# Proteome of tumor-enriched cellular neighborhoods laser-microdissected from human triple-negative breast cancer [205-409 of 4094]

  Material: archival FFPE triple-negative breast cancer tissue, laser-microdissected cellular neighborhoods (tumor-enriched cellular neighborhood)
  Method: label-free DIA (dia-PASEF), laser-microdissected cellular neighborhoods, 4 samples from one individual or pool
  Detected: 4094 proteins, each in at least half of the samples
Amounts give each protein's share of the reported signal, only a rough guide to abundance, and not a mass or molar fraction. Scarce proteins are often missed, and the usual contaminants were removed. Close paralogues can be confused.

205. SOD2 (Superoxide dismutase [Mn], mitochondrial)  0.075%
206. GANAB (Neutral alpha-glucosidase AB)  0.075%
207. CLTC (Clathrin heavy chain 1)  0.075%
208. AHCY (Adenosylhomocysteinase)  0.075%
209. PGRMC1 (Membrane-associated progesterone receptor component 1)  0.075%
210. RPL30 (Large ribosomal subunit protein eL30)  0.075%
211. PSMA1 (Proteasome subunit alpha type-1)  0.074%
212. ASS1 (Argininosuccinate synthase)  0.074%
213. RPL4 (Large ribosomal subunit protein uL4)  0.073%
214. EEF1A1/EEF1A1P5 (Elongation factor 1-alpha 1)  0.073%
215. RPS8 (Small ribosomal subunit protein eS8)  0.073%
216. SRSF3 (Serine/arginine-rich splicing factor 3)  0.072%
217. RPS6 (Small ribosomal subunit protein eS6)  0.072%
218. ARHGDIA (Rho GDP-dissociation inhibitor 1)  0.071%
219. RAC2 (Ras-related C3 botulinum toxin substrate 2)  0.071%
220. CALM1/CALM2/CALM3 (Calmodulin-1)  0.071%
221. RPL22 (Large ribosomal subunit protein eL22)  0.07%
222. RPL34 (Large ribosomal subunit protein eL34)  0.069%
223. OAS3 (2'-5'-oligoadenylate synthase 3)  0.068%
224. DDX17 (Probable ATP-dependent RNA helicase DDX17)  0.068%
225. STIP1 (Stress-induced-phosphoprotein 1)  0.068%
226. ACTN4 (Alpha-actinin-4)  0.068%
227. CBR1 (Carbonyl reductase [NADPH] 1)  0.067%
228. H1-0 (Histone H1.0)  0.067%
229. PHB2 (Prohibitin-2)  0.067%
230. CRABP1 (Cellular retinoic acid-binding protein 1)  0.067%
231. RAB7A (Ras-related protein Rab-7a)  0.067%
232. TXN (Thioredoxin)  0.067%
233. IGHA1 (Immunoglobulin heavy constant alpha 1)  0.066%
234. ALDH9A1 (4-trimethylaminobutyraldehyde dehydrogenase)  0.066%
235. RPL11 (Large ribosomal subunit protein uL5)  0.066%
236. PPA1 (Inorganic pyrophosphatase)  0.065%
237. HSD17B10 (3-hydroxyacyl-CoA dehydrogenase type-2)  0.065%
238. RPL7A (Large ribosomal subunit protein eL8)  0.065%
239. CAPZB (F-actin-capping protein subunit beta)  0.065%
240. RRBP1 (Ribosome-binding protein 1)  0.065%
241. CCT6A (T-complex protein 1 subunit zeta)  0.065%
242. HNRNPA1 (Heterogeneous nuclear ribonucleoprotein A1)  0.065%
243. IDH2 (Isocitrate dehydrogenase [NADP], mitochondrial)  0.064%
244. RAN (GTP-binding nuclear protein Ran)  0.064%
245. SDHA (Succinate dehydrogenase [ubiquinone] flavoprotein subunit, mitochondrial)  0.064%
246. XRCC6 (X-ray repair cross-complementing protein 6)  0.064%
247. HNRNPAB (Heterogeneous nuclear ribonucleoprotein A/B)  0.064%
248. UQCRC1 (Cytochrome b-c1 complex subunit 1, mitochondrial)  0.063%
249. FABP5 (Fatty acid-binding protein 5)  0.062%
250. IGKC (Immunoglobulin kappa constant)  0.062%
251. RPS15A (Small ribosomal subunit protein uS8)  0.062%
252. RPS28 (Small ribosomal subunit protein eS28)  0.062%
253. LGALS9 (Galectin-9)  0.062%
254. PRKDC (DNA-dependent protein kinase catalytic subunit)  0.062%
255. ATP1B1 (Sodium/potassium-transporting ATPase subunit beta-1)  0.061%
256. PARK7 (Parkinson disease protein 7)  0.061%
257. DDOST (Dolichyl-diphosphooligosaccharide--protein glycosyltransferase 48 kDa subunit)  0.061%
258. CROCC (Rootletin)  0.061%
259. GSTK1 (Glutathione S-transferase kappa 1)  0.061%
260. SRSF6 (Serine/arginine-rich splicing factor 6)  0.061%
261. PSMA4 (Proteasome subunit alpha type-4)  0.06%
262. GNAS (Guanine nucleotide-binding protein G(s) subunit alpha isoforms XLas)  0.06%
263. CHI3L1 (Chitinase-3-like protein 1)  0.059%
264. ATP5F1D (ATP synthase F(1) complex subunit delta, mitochondrial)  0.059%
265. CCT5 (T-complex protein 1 subunit epsilon)  0.059%
266. ACADVL (Very long-chain specific acyl-CoA dehydrogenase, mitochondrial)  0.058%
267. COX6C (Cytochrome c oxidase subunit 6C)  0.058%
268. ATP5F1E/ATP5F1EP2 (ATP synthase F(1) complex subunit epsilon, mitochondrial)  0.058%
269. PCBP2 (Poly(rC)-binding protein 2)  0.058%
270. CKMT1A (Creatine kinase U-type, mitochondrial)  0.058%
271. JUP (Junction plakoglobin)  0.058%
272. TMSB10 (Thymosin beta-10)  0.057%
273. ANXA6 (Annexin A6)  0.057%
274. PYGL (Glycogen phosphorylase, liver form)  0.056%
275. SNCG (Gamma-synuclein)  0.056%
276. CS (Citrate synthase, mitochondrial)  0.056%
277. STOML2 (Stomatin-like protein 2, mitochondrial)  0.056%
278. PA2G4 (Proliferation-associated protein 2G4)  0.055%
279. HK1 (Hexokinase-1)  0.055%
280. CSTB (Cystatin-B)  0.055%
281. EIF4G1 (Eukaryotic translation initiation factor 4 gamma 1)  0.055%
282. AKR1C3 (Aldo-keto reductase family 1 member C3)  0.054%
283. RPLP0 (Large ribosomal subunit protein uL10)  0.054%
284. H1-5 (Histone H1.5)  0.054%
285. ECHS1 (Enoyl-CoA hydratase, mitochondrial)  0.054%
286. ANXA4 (Annexin A4)  0.054%
287. H2AZ1/H2AZ2 (Histone H2A.Z)  0.054%
288. PC (Pyruvate carboxylase, mitochondrial)  0.053%
289. IFIT2 (Interferon-induced protein with tetratricopeptide repeats 2)  0.053%
290. LUM (Lumican)  0.053%
291. RPN1 (Dolichyl-diphosphooligosaccharide--protein glycosyltransferase subunit 1)  0.053%
292. TBCB (Tubulin-folding cofactor B)  0.053%
293. S100A9 (Protein S100-A9)  0.053%
294. ACAA2 (3-ketoacyl-CoA thiolase, mitochondrial)  0.053%
295. APRT (Adenine phosphoribosyltransferase)  0.052%
296. HADHA (Trifunctional enzyme subunit alpha, mitochondrial)  0.052%
297. CDK1 (Cyclin-dependent kinase 1)  0.052%
298. RNH1 (Ribonuclease inhibitor)  0.052%
299. CAND1 (Cullin-associated NEDD8-dissociated protein 1)  0.051%
300. HBD (Hemoglobin subunit delta)  0.051%
301. PRDX5 (Peroxiredoxin-5, mitochondrial)  0.051%
302. HYOU1 (Hypoxia up-regulated protein 1)  0.051%
303. PGD (6-phosphogluconate dehydrogenase, decarboxylating)  0.051%
304. PABPC1 (Polyadenylate-binding protein 1)  0.051%
305. PLOD1 (Procollagen-lysine,2-oxoglutarate 5-dioxygenase 1)  0.051%
306. UBE2V1 (Ubiquitin-conjugating enzyme E2 variant 1)  0.051%
307. POR (NADPH--cytochrome P450 reductase)  0.05%
308. AK3 (GTP:AMP phosphotransferase AK3, mitochondrial)  0.05%
309. HBG2 (Hemoglobin subunit gamma-2)  0.05%
310. LRPPRC (Leucine-rich PPR motif-containing protein, mitochondrial)  0.05%
311. FLNB (Filamin-B)  0.05%
312. PTGS1 (Prostaglandin G/H synthase 1)  0.05%
313. PDCD4 (Programmed cell death protein 4)  0.05%
314. CCT2 (T-complex protein 1 subunit beta)  0.05%
315. HARS1 (Histidine--tRNA ligase, cytoplasmic)  0.049%
316. MARCKSL1 (MARCKS-related protein)  0.049%, seen in 3 of 4
317. TYMP (Thymidine phosphorylase)  0.049%
318. GSN (Gelsolin)  0.049%
319. RPL14 (Large ribosomal subunit protein eL14)  0.049%
320. FH (Fumarate hydratase, mitochondrial)  0.049%
321. CLU (Clusterin)  0.049%
322. RTN4 (Reticulon-4)  0.049%
323. ACTR2 (Actin-related protein 2)  0.049%
324. RPL8 (Large ribosomal subunit protein uL2)  0.049%
325. C3 (Complement C3)  0.048%
326. MTHFD1 (C-1-tetrahydrofolate synthase, cytoplasmic)  0.048%
327. RPS3A (Small ribosomal subunit protein eS1)  0.048%
328. NAMPT (Nicotinamide phosphoribosyltransferase)  0.048%
329. BCAP31 (B-cell receptor-associated protein 31)  0.048%
330. RPS10 (Small ribosomal subunit protein eS10)  0.048%
331. TLN1 (Talin-1)  0.048%
332. CCT7 (T-complex protein 1 subunit eta)  0.047%
333. SSR4 (Translocon-associated protein subunit delta)  0.047%
334. NONO (Non-POU domain-containing octamer-binding protein)  0.047%
335. SRI (Sorcin)  0.047%
336. PSMB2 (Proteasome subunit beta type-2)  0.047%
337. VCL (Vinculin)  0.047%
338. HP1BP3 (Heterochromatin protein 1-binding protein 3)  0.047%
339. RPS11 (Small ribosomal subunit protein uS17)  0.046%
340. HSPB1 (Heat shock protein beta-1)  0.046%
341. RPS19 (Small ribosomal subunit protein eS19)  0.046%
342. PSMC1 (26S proteasome regulatory subunit 4)  0.046%
343. TALDO1 (Transaldolase)  0.046%
344. XRCC5 (X-ray repair cross-complementing protein 5)  0.046%
345. EIF4H (Eukaryotic translation initiation factor 4H)  0.046%
346. SET (Protein SET)  0.046%
347. RCC1 (Regulator of chromosome condensation)  0.045%
348. CCT4 (T-complex protein 1 subunit delta)  0.045%
349. WDR1 (WD repeat-containing protein 1)  0.045%
350. GOT2 (Aspartate aminotransferase, mitochondrial)  0.045%
351. TAP2 (Antigen peptide transporter 2)  0.045%
352. ELAVL1 (ELAV-like protein 1)  0.045%
353. RPL23 (Large ribosomal subunit protein uL14)  0.045%
354. PSMA5 (Proteasome subunit alpha type-5)  0.044%
355. VDAC1 (Non-selective voltage-gated ion channel VDAC1)  0.044%
356. FASN (Fatty acid synthase)  0.044%
357. CAPN1 (Calpain-1 catalytic subunit)  0.044%
358. COPA (Coatomer subunit alpha)  0.043%
359. GATD3 (Glutamine amidotransferase-like class 1 domain-containing protein 3, mitochondrial)  0.043%, seen in 3 of 4
360. LGALS1 (Galectin-1)  0.043%
361. ERP44 (Endoplasmic reticulum resident protein 44)  0.043%
362. SMC3 (Structural maintenance of chromosomes protein 3)  0.043%
363. FXR1 (RNA-binding protein FXR1)  0.043%
364. RPL35A (Large ribosomal subunit protein eL33)  0.043%
365. ANXA7 (Annexin A7)  0.043%
366. ESD (S-formylglutathione hydrolase)  0.043%
367. RAB11B (Ras-related protein Rab-11B)  0.043%
368. LMNB1 (Lamin-B1)  0.043%
369. IMMT (MICOS complex subunit MIC60)  0.043%
370. ACAD9 (Complex I assembly factor ACAD9, mitochondrial)  0.043%
371. EPHX2 (Bifunctional epoxide hydrolase 2)  0.042%
372. NIPSNAP2 (Protein NipSnap homolog 2)  0.042%
373. IGKV3-7 (Probable non-functional immunoglobulin kappa variable 3-7)  0.042%
374. CACYBP (Calcyclin-binding protein)  0.042%
375. COPB2 (Coatomer subunit beta')  0.042%
376. CAPZA2 (F-actin-capping protein subunit alpha-2)  0.042%
377. RPL24 (Large ribosomal subunit protein eL24)  0.042%
378. RAD23B (UV excision repair protein RAD23 homolog B)  0.042%
379. HSD17B4 (Peroxisomal multifunctional enzyme type 2)  0.041%
380. ATP5PB (ATP synthase peripheral stalk subunit b, mitochondrial)  0.041%
381. VPS35 (Vacuolar protein sorting-associated protein 35)  0.041%
382. HNRNPF (Heterogeneous nuclear ribonucleoprotein F)  0.041%
383. RPLP2 (Large ribosomal subunit protein P2)  0.041%
384. DARS1 (Aspartate--tRNA ligase, cytoplasmic)  0.041%
385. PRKCSH (Glucosidase 2 subunit beta)  0.041%
386. ATIC (Bifunctional purine biosynthesis protein ATIC)  0.041%
387. DLD (Dihydrolipoyl dehydrogenase, mitochondrial)  0.041%
388. STOM (Stomatin)  0.041%
389. IFI44 (Interferon-induced protein 44)  0.04%
390. DECR1 (2,4-dienoyl-CoA reductase [(3E)-enoyl-CoA-producing], mitochondrial)  0.04%
391. DCXR (L-xylulose reductase)  0.04%
392. PRDX3 (Thioredoxin-dependent peroxide reductase, mitochondrial)  0.04%
393. RPL13A (Large ribosomal subunit protein uL13)  0.04%
394. RER1 (Protein RER1)  0.04%
395. DDX5 (Probable ATP-dependent RNA helicase DDX5)  0.04%
396. HNRNPA3 (Heterogeneous nuclear ribonucleoprotein A3)  0.039%
397. RPL19 (Large ribosomal subunit protein eL19)  0.039%, seen in 3 of 4
398. CD2AP (CD2-associated protein)  0.039%
399. PSMB1 (Proteasome subunit beta type-1)  0.039%
400. PABPC4 (Polyadenylate-binding protein 4)  0.039%
401. PAFAH1B1 (Platelet-activating factor acetylhydrolase IB subunit beta)  0.039%
402. CNN3 (Calponin-3)  0.039%
403. COX5A (Cytochrome c oxidase subunit 5A, mitochondrial)  0.039%
404. SYNCRIP (Heterogeneous nuclear ribonucleoprotein Q)  0.039%
405. LGALS3BP (Galectin-3-binding protein)  0.039%
406. CHCHD3 (MICOS complex subunit MIC19)  0.039%
407. ATP5ME (ATP synthase F(0) complex subunit e, mitochondrial)  0.039%
408. TSTD1 (Thiosulfate:glutathione sulfurtransferase)  0.039%
409. PSME2 (Proteasome activator complex subunit 2)  0.038%